Proteins in ribosome-enriched pellets from mouse kidney [1-156 of 312]

Kidneys from young adult male C57BL/6 mice were homogenized, and ribosomes were pelleted through a sucrose cushion by ultracentrifugation. The pellet enriches ribosomes but also retains abundant cytosolic and other co-sedimenting proteins of the tissue.

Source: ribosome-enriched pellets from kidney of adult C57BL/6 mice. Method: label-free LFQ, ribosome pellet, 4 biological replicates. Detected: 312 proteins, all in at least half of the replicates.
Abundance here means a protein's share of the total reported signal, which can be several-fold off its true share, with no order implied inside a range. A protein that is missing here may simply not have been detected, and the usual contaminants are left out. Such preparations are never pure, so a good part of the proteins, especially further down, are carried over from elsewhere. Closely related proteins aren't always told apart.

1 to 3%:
Actg1/Actb Actin, cytoplasmic 2
Akr1a1 Aldo-keto reductase family 1 member A1
Aldob Fructose-bisphosphate aldolase B
Ass1 Argininosuccinate synthase
Eno1 Alpha-enolase
Gapdh Glyceraldehyde-3-phosphate dehydrogenase
Hspa8 Heat shock cognate 71 kDa protein
Mthfd1 C-1-tetrahydrofolate synthase, cytoplasmic
Rpl11 Large ribosomal subunit protein uL5
Rpl18 Large ribosomal subunit protein eL18
Rpl4 Large ribosomal subunit protein uL4
Rpl6 Large ribosomal subunit protein eL6
Rpl7 Large ribosomal subunit protein uL30
Rpl7a Large ribosomal subunit protein eL8
Rplp2 Large ribosomal subunit protein P2
Rps18 Small ribosomal subunit protein uS13
Rps3 Small ribosomal subunit protein uS3
Rps3a Small ribosomal subunit protein eS1
Rpsa Small ribosomal subunit protein uS2

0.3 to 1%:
Acy3 N-acyl-aromatic-L-amino acid amidohydrolase (carboxylate-forming)
Aldh1l1 Cytosolic 10-formyltetrahydrofolate dehydrogenase
Aldoa Fructose-bisphosphate aldolase A
Apoa1 Apolipoprotein A-I
Atp1a1 Sodium/potassium-transporting ATPase subunit alpha-1
Caprin1 Caprin-1
Cat Catalase
Eef1a1 Elongation factor 1-alpha 1
Ehhadh Peroxisomal bifunctional enzyme
Fbp1 Fructose-1,6-bisphosphatase 1
Gpi Glucose-6-phosphate isomerase
Gstm1 Glutathione S-transferase Mu 1
H1-2 Histone H1.2
H2ac20/Hist2h2aa1/H2ac21 Histone H2A type 2-C
H4c1 Histone H4
Hist1h2bp/H2bc12/H2bc4/… Histone H2B type 1-P
Hsp90ab1 Heat shock protein HSP 90-beta
Idh1 Isocitrate dehydrogenase [NADP] cytoplasmic
Ldha L-lactate dehydrogenase A chain
Ldhb L-lactate dehydrogenase B chain
Lrp2 Low-density lipoprotein receptor-related protein 2
Mdh1 Malate dehydrogenase, cytoplasmic
Mep1a Meprin A subunit alpha
Ncl Nucleolin
Pabpc1 Polyadenylate-binding protein 1
Pgk1 Phosphoglycerate kinase 1
Ppia Peptidyl-prolyl cis-trans isomerase A
Prdx1 Peroxiredoxin-1
Prdx5 Peroxiredoxin-5, mitochondrial
Ptbp1 Polypyrimidine tract-binding protein 1
Pzp Pregnancy zone protein
Rack1 Small ribosomal subunit protein RACK1
Rida 2-iminobutanoate/2-iminopropanoate deaminase
Rpl10a Large ribosomal subunit protein uL1
Rpl12 Large ribosomal subunit protein uL11
Rpl13 Large ribosomal subunit protein eL13
Rpl13a Large ribosomal subunit protein uL13
Rpl14 Large ribosomal subunit protein eL14
Rpl15 Large ribosomal subunit protein eL15
Rpl17 Large ribosomal subunit protein uL22
Rpl19 Large ribosomal subunit protein eL19
Rpl21 Large ribosomal subunit protein eL21
Rpl22 Large ribosomal subunit protein eL22
Rpl23a Large ribosomal subunit protein uL23
Rpl24 Large ribosomal subunit protein eL24
Rpl27 Large ribosomal subunit protein eL27
Rpl28 Large ribosomal subunit protein eL28
Rpl29 Large ribosomal subunit protein eL29
Rpl3 Large ribosomal subunit protein uL3
Rpl30 Large ribosomal subunit protein eL30
Rpl31 Large ribosomal subunit protein eL31
Rpl34 Large ribosomal subunit protein eL34
Rpl35 Large ribosomal subunit protein uL29
Rpl35a Large ribosomal subunit protein eL33
Rpl5 Large ribosomal subunit protein uL18
Rpl8 Large ribosomal subunit protein uL2
Rpl9 Large ribosomal subunit protein uL6
Rplp0 Large ribosomal subunit protein uL10
Rps11 Small ribosomal subunit protein uS17
Rps13 Small ribosomal subunit protein uS15
Rps14 Small ribosomal subunit protein uS11
Rps16 Small ribosomal subunit protein uS9
Rps19 Small ribosomal subunit protein eS19
Rps2 Small ribosomal subunit protein uS5
Rps23 Small ribosomal subunit protein uS12
Rps25 Small ribosomal subunit protein eS25
Rps27a/Uba52/Ubb/… Ubiquitin-ribosomal protein eS31 fusion protein
Rps4x Small ribosomal subunit protein eS4
Rps5 Small ribosomal subunit protein uS7
Rps6 Small ribosomal subunit protein eS6
Rps7 Small ribosomal subunit protein eS7
Rps8 Small ribosomal subunit protein eS8
Rps9 Small ribosomal subunit protein uS4
Serbp1 SERPINE1 mRNA-binding protein 1
Slc27a2 Long-chain fatty acid transport protein 2
Tpi1 Triosephosphate isomerase
Tuba1c/Tuba1b Tubulin alpha-1C chain
Tubb2a Tubulin beta-2A chain
Tubb4b Tubulin beta-4B chain
Vcp Transitional endoplasmic reticulum ATPase
Ywhaz 14-3-3 protein zeta/delta

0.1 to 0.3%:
Acox1 Peroxisomal acyl-coenzyme A oxidase 1
Ahcy Adenosylhomocysteinase
Akr1c21 Aldo-keto reductase family 1 member C21
Atp6v1a V-type proton ATPase catalytic subunit A
Atp6v1b2 V-type proton ATPase subunit B, brain isoform
Calm1 Calmodulin
Ces1d Carboxylesterase 1D
Ces1f Carboxylesterase 1F
Cltc Clathrin heavy chain 1
Cndp2 Cytosolic non-specific dipeptidase
Cryz Quinone oxidoreductase
Cyb5a Cytochrome b5
Cyp4b1 Cytochrome P450 4B1
Dbi Acyl-CoA-binding protein
Dhx9 ATP-dependent RNA helicase A
Eef2 Elongation factor 2
Ephx2 Bifunctional epoxide hydrolase 2
Fah Fumarylacetoacetase
G3bp1 Ras GTPase-activating protein-binding protein 1
Gk Glycerol kinase
Gstp1/Gstp2 Glutathione S-transferase P 1
H1-4 Histone H1.4
H3-3a/H3c2/H3c1/… Histone H3.3
Hnrnpk Heterogeneous nuclear ribonucleoprotein K
Hnrnpu Heterogeneous nuclear ribonucleoprotein U
Hsp90b1 Endoplasmin
Hspa5 Endoplasmic reticulum chaperone BiP
Mep1b Meprin A subunit beta
Naca Nascent polypeptide-associated complex subunit alpha, muscle-specific form
P4hb Protein disulfide-isomerase
Pa2g4 Proliferation-associated protein 2G4
Pdia3 Protein disulfide-isomerase A3
Pkm Pyruvate kinase PKM
Prdx2 Peroxiredoxin-2
Pura Transcriptional activator protein Pur-alpha
Rpl23 Large ribosomal subunit protein uL14
Rpl26 Large ribosomal subunit protein uL24
Rpl27a Large ribosomal subunit protein uL15
Rpl37a Large ribosomal subunit protein eL43
Rpl38 Large ribosomal subunit protein eL38
Rps10 Small ribosomal subunit protein eS10
Rps12 Small ribosomal subunit protein eS12
Rps15 Small ribosomal subunit protein uS19
Rps15a Small ribosomal subunit protein uS8
Rps17 Small ribosomal subunit protein eS17
Rps20 Small ribosomal subunit protein uS10
Rps21 Small ribosomal subunit protein eS21
Rps24 Small ribosomal subunit protein eS24
Rps28 Small ribosomal subunit protein eS28
Selenbp1/Selenbp2 Methanethiol oxidase
Serpina1d Alpha-1-antitrypsin 1-4
Serpina3k Serine protease inhibitor A3K
Sord Sorbitol dehydrogenase
Tkfc Triokinase/FMN cyclase
Tkt Transketolase
Vil1 Villin-1

Beyond ribosomal proteins, proximal tubule metabolic enzymes such as aldolase B, fatty acid transport protein 2 and the peroxisomal bifunctional enzyme Ehhadh are abundant. The four replicates come from two mice.